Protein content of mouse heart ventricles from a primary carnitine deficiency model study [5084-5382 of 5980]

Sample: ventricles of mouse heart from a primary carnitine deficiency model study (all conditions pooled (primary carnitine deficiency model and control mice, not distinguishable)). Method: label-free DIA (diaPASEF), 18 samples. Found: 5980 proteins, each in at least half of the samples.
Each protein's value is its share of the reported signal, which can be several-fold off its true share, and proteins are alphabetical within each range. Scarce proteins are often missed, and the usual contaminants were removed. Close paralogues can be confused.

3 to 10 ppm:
- Accs
- Acsl4
- Adcy5
- Adnp
- Adss2
- Afap1
- Agtpbp1
- Ahctf1
- Akap7
- Alox12
- Anapc4
- Ankrd44
- Ano10
- Ap4m1
- Apcs
- Arfgap3
- Arfrp1
- Arhgap10
- Arhgap25
- Arid1a
- Arl6ip6
- Arrb1
- Arsb
- Asb14
- Asf1a
- Atl1
- Atp6ap1
- Atxn3
- B3glct
- Bccip
- Becn1
- Bmp10
- Bop1
- Borcs6
- Btd
- Bud31
- C1s1
- Cacnb3
- Calcrl
- Casp9
- Casz1
- Cbl
- Ccdc6
- Cdadc1
- Cdc42ep4
- Cdc73
- Cdk11b
- Cdk18
- Cep164
- Ces1b
- Cfap36
- Chmp5
- Clec16a
- Clec2d
- Clip4
- Cnot10
- Cnot2
- Cobl
- Commd4
- Coro2b
- Cox10
- Ctc1
- Ctr9
- Cttnbp2nl
- Cul7
- Cwc22
- Dcaf5
- Degs1
- Dennd5a
- Dgkz
- Dhrs3
- Dlc1
- Dpf2
- Dph2
- Dpysl5
- Dtd2
- Eif4e2
- Eloa
- Ephb3
- Exosc1
- Eya3
- Fastkd5
- Fgd5
- Fgf2
- Fhip1b
- Filip1l
- Fmnl1
- Foxo3
- Fsd1l
- Gabpa
- Galnt7
- Gata4
- Gbp3
- Ggcx
- Ggh
- Glt28d2
- Golga1
- Gpat4
- Gpatch11
- Gtf2b
- Gtpbp3
- H2-Aa
- Hapln1
- Hdac10
- Hdac3
- Herpud2
- Hip1r
- Ifit2
- Ighv1-47
- Ighv1-5
- Ighv1-74
- Igkv16-104
- Igkv4-53
- Ikbkb
- Ints1
- Ints9
- Ipo13
- Irgm2
- Jmy
- Kcp
- Kdr
- Kdsr
- Keap1
- Kifc3
- Kptn
- Krt7
- L1cam
- Lancl3
- Larp1b
- Lipt2
- Lrsam1
- Map3k4
- Map4k4
- Mapda
- Maz
- Mettl13
- Mettl16
- Mgrn1
- Mical2
- Micu2
- Mkln1
- Mon1a
- Mrc2
- Mterf4
- Mthfd1l
- Mtmr3
- Mtmr6
- Mvb12a
- Mxra8
- Myo1e
- Nat9
- Nckipsd
- Ncor2
- Ndc1
- Neb
- Neurl2
- Nf2
- Noa1
- Noct
- Nostrin
- Npnt
- Nsdhl
- Nup210
- Nxf1
- Ocrl
- P2rx4
- P3h1
- Pak1ip1
- Parn
- Pawr
- Pbrm1
- Pcsk6
- Pde4b
- Pde4dip
- Pde8a
- Peak1
- Pex1
- Pex13
- Pgap1
- Phc2
- Phf2
- Phospho2
- Pih1d1
- Pik3ca
- Pip5k1a
- Pip5k1c
- Pitpnm2
- Pja2
- Pld2
- Plek
- Plekha7
- Ppp1r10
- Ppp1r21
- Ppp1r9b
- Ppwd1
- Prelid2
- Prkar2b
- Prkd2
- Prmt9
- Prorp
- Prrc2b
- Psat1
- Psmd10
- Psme3ip1
- Ptpn3
- Ptpn6
- Ptprc
- Pwp1
- Rab31
- Rab3c
- Rabepk
- Rapgef1
- Rasa3
- Rasal2
- Rbbp6
- Rbfa
- Rbm26
- Rbms1
- Rbpj
- Reep6
- Rfc4
- Rflnb
- Rgl2
- Rictor
- Rint1
- Rmdn2
- Rnase4
- Robo4
- Rps6ka1
- Rrp12
- Safb2
- Scyl1
- Sergef
- Sfxn5
- Sgf29
- Shroom2
- Sipa1l2
- Sirpa
- Slc15a4
- Slc25a17
- Slc30a1
- Slc38a10
- Slc9a8
- Slco3a1
- Smap1
- Smarca2
- Smcr8
- Snrpc
- Snx15
- Sorcs2
- Spg21
- Spin1
- Sppl2a
- Srpk3
- Srr
- St3gal5
- Stard13
- Sugp2
- Sv2c
- Syne3
- Tango6
- Tapbpl
- Tbc1d8b
- Tcaf2
- Tex2
- Thoc7
- Thumpd3
- Tia1
- Tmem120a
- Tmem129
- Tmem214
- Tmem222
- Tom1l1
- Tp53bp1
- Tpd52l1
- Tprkb
- Trim32
- Trio
- Tssc4
- Tubgcp3
- Tubgcp4
- Ufsp1
- Unc45a
- Upf2
- Ushbp1
- Vcam1
- Vps41
- Vps50
- Wdr12
- Wdr44
- Wrnip1
- Wwtr1
- Xpot
- Ypel5
- Ythdf1
- Zc3h18
- Zc3hav1
- Zcchc8
- Znf287